**Smc3 – Structural maintenance of chromosomes protein 3 in Mus musculus (entries 1 to 204 of 408)**

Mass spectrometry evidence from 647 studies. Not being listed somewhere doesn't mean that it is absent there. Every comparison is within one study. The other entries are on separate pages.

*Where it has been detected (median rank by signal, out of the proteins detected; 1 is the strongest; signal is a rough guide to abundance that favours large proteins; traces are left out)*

- dentate gyrus granule cell layer [#11 of 3700 (1 study)]
- MH22a cells [#53 of 6300 (1 study)]
- E0771 cells [#69 of 6000 (1 study)]
- NSC-34 cells [#91 of 6300 (1 study)]
- bone marrow-derived macrophages (Mus musculus with Mycobacterium avium) [#57 of 2100 (1 study)]
- ML-1 cells [#120 of 7000 (1 study)]
- B16-F10 cells [#130 of 7400 (1 study)]
- mammary xenograft tumor (Homo sapiens with Mus musculus) [#130 of 8100 (1 study)]
- colon epithelium (Mus musculus with Citrobacter rodentium) [#120 of 6300 (1 study)]
- embryo head [#140 of 7400 (1 study)]
- lymph node T cells [#130 of 7000 (1 study)]
- LLC cells [#120 of 5500 (1 study)]
- spermatogonia [#130 of 5900 (2 studies, 63 to 190)]
- spinal cord stem cell cultures [#120 of 4900 (1 study)]
- activated CD4+ T cells [#120 of 4600 (2 studies)]
- dorsal root ganglion macrophages [#77 of 1900 (1 study)]
- naive CD4+ T cells [#110 of 3500 (4 studies, 87 to 430)]
- alveolar type 2 cells [#130 of 3700 (1 study)]
- spermatocytes [#190 of 7000 (1 study)]
- B cells [#190 of 6000 (3 studies, 140 to 230)]
- peritoneal mast cells [#170 of 4700 (1 study)]
- N9 microglia [#200 of 6300 (1 study)]
- B16 cells [#190 of 5600 (1 study)]
- Th2 cells [#220 of 7200 (2 studies, 120 to 320)]
- blood basophils [#160 of 3700 (1 study)]
- spinal cord neural stem cells [#210 of 5400 (1 study)]
- spleen B cells [#220 of 5900 (2 studies)]
- cortical astrocytes [#260 of 6500 (1 study)]
- forebrain [#280 of 7600 (1 study)]
- intestinal crypt (Paneth cell-enriched) [#110 of 1000 (1 study)]
- hippocampal CA pyramidal cell layer [#210 of 3800 (1 study)]
- bone marrow pro/pre-B cells [#230 of 4200 (1 study)]
- blood progenitor cells [#330 of 8300 (1 study)]
- liver sinusoidal endothelial cells [#320 of 6500 (1 study)]
- glomerular endothelial cells [#250 of 4000 (1 study)]
- preMegE bone marrow progenitors [#260 of 4200 (1 study)]
- kidney medullary cells [#260 of 4200 (1 study)]
- induced regulatory T cells [#260 of 3800 (1 study)]
- glomeruli [#420 of 9700 (1 study)]
- naive CD8+ T cells [#300 of 4700 (2 studies, 250 to 350)]
- skeletal muscle endothelial cells [#130 of 810 (1 study)]
- fibroblasts [#370 of 6400 (2 studies, 280 to 460)]
- cortical neurons (Mus musculus with West Nile virus) [#330 of 4800 (1 study)]
- KP-1 cells [#290 of 3600 (1 study)]
- preCFU-E bone marrow progenitors [#330 of 4400 (1 study)]
- lineage-negative bone marrow cells [#310 of 4000 (1 study)]
- mesangial cells [#300 of 3500 (1 study)]
- AML cells [#390 of 5600 (1 study)]
- dendritic cells [#120 of 560 (1 study)]
- lung fibroblasts [#440 of 7100 (1 study)]
- neocortex [#380 of 5100 (1 study)]
- T cells [#390 of 5100 (4 studies, 120 to 1000)]
- anterior presomitic mesoderm [#480 of 7500 (1 study)]
- lung neutrophils [#350 of 4000 (2 studies, 330 to 370)]
- diaphragm [#430 of 6100 (1 study)]
- Hoxb8-FL cells [#290 of 2600 (1 study)]
- heart endothelial cells [#160 of 820 (1 study)]
- Ba/F3 cells [#410 of 4900 (3 studies, 310 to 460)]
- posterior presomitic mesoderm [#500 of 7400 (1 study)]
- somites [#500 of 7500 (1 study)]
- bone marrow neutrophils [#370 of 4000 (3 studies, 200 to 860)]
- peritoneal exudate cells [#410 of 4700 (1 study)]
- synovial fluid cells [#340 of 3100 (1 study)]
- lung tumor [#440 of 5000 (2 studies, 150 to 720)]
- bone marrow monocytes [#400 of 4100 (1 study)]
- muscle satellite cells [#320 of 2700 (1 study)]
- activated B cells [#560 of 7800 (2 studies, 540 to 580)]
- mIMCD-3 cells [#460 of 5100 (2 studies, 380 to 530)]
- MutuDC cells [#520 of 6400 (1 study)]
- head [#490 of 5800 (1 study)]
- activated splenocytes [#460 of 5000 (1 study)]
- lung endothelial cells [#200 of 900 (1 study)]
- embryo [#510 of 5700 (1 study)]
- orthotopic ovarian tumor [#200 of 930 (1 study)]
- cytotoxic T cells [#570 of 6600 (5 studies, 530 to 690)]
- neural retina [#560 of 6200 (2 studies, 280 to 840)]
- type II pneumocytes [#290 of 1600 (1 study)]
- liver endothelial cells [#470 of 4100 (1 study)]
- retina [#460 of 3800 (14 studies, middle half 330 to 1000)]
- T-cell blasts [#490 of 4100 (1 study)]
- KPK cells [#470 of 3700 (1 study)]
- cortical GFP-negative cells [#490 of 3900 (2 studies, 320 to 660)]
- CD4+ T cells [#610 of 6100 (9 studies, middle half 340 to 700)]
- Th17 cells [#540 of 4600 (2 studies, 50 to 1000)]
- spleen T cells [#460 of 3300 (1 study)]
- CGR8 cells [#650 of 6000 (1 study)]
- LM3 cells [#630 of 5800 (1 study)]
- muscle stem cells [#640 of 5900 (2 studies, 160 to 1100)]
- pre-B cells [#460 of 3000 (2 studies, 390 to 530)]
- colon epithelial cells [#590 of 4700 (5 studies, 230 to 1200)]
- pancreas [#720 of 7000 (3 studies, 330 to 1100)]
- skin fibroblasts [#640 of 5400 (1 study)]
- CD8+ T cells [#710 of 6500 (15 studies, middle half 410 to 900)]
- cortical cultures (Mus musculus with Human alphaherpesvirus 1) [#570 of 4100 (1 study)]
- lung adenocarcinoma cells [#670 of 5500 (1 study)]
- NIH-3T3 cells [#610 of 4600 (8 studies, middle half 530 to 780)]
- CLU177 cells [#590 of 4100 (1 study)]
- microglia [#710 of 6000 (9 studies, middle half 620 to 1400)]
- preosteoclasts [#700 of 5600 (1 study)]
- podocytes [#710 of 5500 (2 studies, 390 to 1000)]
- intestinal organoids [#650 of 4600 (3 studies, 35 to 1100)]
- fetal liver HSPCs [#590 of 3800 (1 study)]
- bone marrow inflammatory monocytes [#800 of 6700 (1 study)]
- iKras PDAC cells [#710 of 5100 (1 study)]
- hematopoietic stem cells [#390 of 1500 (3 studies, 270 to 570)]
- gastruloids [#700 of 5000 (1 study)]
- cortical neurons [#740 of 5500 (7 studies, 220 to 2400)]
- cortical cultures [#520 of 2700 (2 studies, 490 to 540)]
- hepatoma cells [#940 of 8600 (1 study)]
- tail tendon [#490 of 2300 (1 study)]
- embryonic stem cells [#720 of 4900 (26 studies, middle half 410 to 1100)]
- ear dermis [#470 of 2000 (1 study)]
- cortical thymic epithelial cells [#570 of 2900 (1 study)]
- MEF cells [#760 of 5100 (1 study)]
- neural stem cells [#630 of 3600 (4 studies, 250 to 1100)]
- inhibitory forebrain neurons [#650 of 3800 (1 study)]
- lung tumor-derived cells [#460 of 1800 (1 study)]
- thymus [#960 of 7900 (2 studies, 920 to 1000)]
- intestinal villus [#350 of 1000 (1 study)]
- natural killer cells [#750 of 4600 (2 studies, 320 to 1200)]
- gastric epithelial cells [#730 of 4400 (1 study)]
- back skin [#670 of 3600 (1 study)]
- EpH4 cells [#490 of 1800 (1 study)]
- cortical projection neurons [#440 of 1400 (1 study)]
- J774A.1 cells [#910 of 5900 (1 study)]
- Neuro-2a cells [#880 of 5200 (4 studies, 540 to 1300)]
- pluripotent stem cells [#1000 of 7000 (1 study)]
- hematopoietic progenitor cells [#990 of 6600 (1 study)]
- spleen [#990 of 6600 (11 studies, middle half 530 to 1300)]
- leukemia stem cells [#960 of 6100 (2 studies, 700 to 1200)]
- immortalized macrophages [#720 of 3400 (2 studies, 320 to 1100)]
- kidney glomerulus [#1200 of 8800 (1 study)]
- ileum [#990 of 6100 (1 study)]
- round spermatids [#1000 of 6100 (2 studies, 810 to 1200)]
- primary myoblasts [#940 of 5000 (2 studies, 470 to 1400)]
- RIL-175 cells [#580 of 1900 (1 study)]
- forearm bone [#1100 of 6400 (1 study)]
- back skin dermis [#580 of 1900 (1 study)]
- femur [#1100 of 6200 (1 study)]
- spinal cord macrophages [#1200 of 8400 (1 study)]
- mast cells [#1100 of 6600 (1 study)]
- Pfa1 cells [#900 of 4100 (1 study)]
- neural progenitor cells [#680 of 2400 (3 studies, 430 to 1100)]
- forepaw [#840 of 3500 (1 study)]
- RAW264.7 cells [#890 of 3800 (6 studies, 550 to 1400)]
- distal colon [#1100 of 6000 (1 study)]
- ovary [#1200 of 6900 (2 studies, 660 to 1800)]
- pelvis [#1100 of 6100 (1 study)]
- MPC3 cells [#740 of 2500 (1 study)]
- RAW264.7 cells (Mus musculus with Streptococcus suis) [#780 of 2800 (1 study)]
- sublingual gland [#930 of 3900 (1 study)]
- intestinal crypts [#920 of 3800 (2 studies, 580 to 1300)]
- calvaria [#1000 of 4600 (1 study)]
- rod photoreceptors [#490 of 1100 (1 study)]
- bone marrow [#1000 of 4400 (4 studies, 540 to 1400)]
- mammary tumor cells [#780 of 2700 (1 study)]
- nucleus pulposus [#990 of 4300 (1 study)]
- proximal colon [#1200 of 5900 (1 study)]
- blastocyst [#1000 of 4300 (4 studies, 940 to 2400)]
- splenic CD4+ T cells [#630 of 1700 (1 study)]
- forebrain excitatory neurons [#1000 of 4700 (1 study)]
- blood myeloid cells [#1200 of 6000 (1 study)]
- pancreatic cancer organoids [#1100 of 5100 (1 study)]
- BMA3.1A7 cells [#1100 of 5500 (1 study)]
- alveolar macrophages [#980 of 4000 (1 study)]
- CT26 cells [#720 of 2100 (1 study)]
- small cell lung cancer cells [#1200 of 5700 (1 study)]
- cardiac endothelial cells [#740 of 2100 (1 study)]
- immortalized bone marrow-derived macrophages [#1100 of 4400 (5 studies, 580 to 1300)]
- marginal zone B cells [#1100 of 4900 (1 study)]
- splenic marginal zone B cells [#1100 of 4900 (1 study)]
- intestinal smooth muscle [#510 of 960 (1 study)]
- abscess interface (Mus musculus with Staphylococcus aureus) [#770 of 2200 (1 study)]
- kidney abscess (Mus musculus with Staphylococcus aureus) [#750 of 2100 (1 study)]
- brain endothelial cells [#1000 of 3700 (6 studies, 180 to 1600)]
- Y1 cells [#960 of 3400 (1 study)]
- glomerulus [#1200 of 5100 (4 studies, 700 to 1400)]
- NCU10K cells [#1000 of 3600 (1 study)]
- MIN6 cells [#1300 of 5600 (2 studies, 530 to 2000)]
- γδT17 cells [#1300 of 6100 (1 study)]
- splenic red pulp macrophages [#1400 of 6400 (1 study)]
- macrophages [#1300 of 5500 (2 studies, 1100 to 1400)]
- bone marrow-derived macrophages [#1100 of 4300 (12 studies, middle half 720 to 1900)]
- lung [#1300 of 5700 (18 studies, middle half 870 to 2100)]
- cancer-associated fibroblasts [#1300 of 5500 (1 study)]
- heart left ventricle [#1200 of 4600 (4 studies, 790 to 2300)]
- thalamus [#1700 of 8800 (1 study)]
- submandibular gland [#1100 of 3900 (1 study)]
- cardiac outflow tract [#1400 of 6200 (1 study)]
- BV-2 cells [#1400 of 6100 (4 studies, 780 to 2200)]
- LSK hematopoietic stem and progenitor cells [#710 of 1500 (1 study)]
- pancreatic epithelial cells [#1300 of 5400 (1 study)]
- small intestine epithelium [#1200 of 4200 (2 studies, 990 to 1400)]
- neuroblastoma tumor [#1700 of 8200 (2 studies, 1300 to 2000)]
- AML12 cells [#1200 of 4100 (3 studies, 480 to 1400)]
- peritoneal macrophages [#1500 of 6800 (1 study)]
- astrocytes [#1500 of 6800 (2 studies, 1200 to 1800)]
- embryonic fibroblasts [#1300 of 4800 (26 studies, middle half 1000 to 1600)]
- IMG microglial cells [#1700 of 7700 (2 studies, 1200 to 2100)]
- TtT/GF cells [#840 of 2000 (1 study)]
- colon crypt stem cells [#760 of 1600 (1 study)]
- cardiomyocytes [#1500 of 5800 (2 studies, 1300 to 1600)]
- jejunum [#1400 of 5400 (3 studies, 1400 to 2400)]
- activated T cells [#920 of 2300 (1 study)]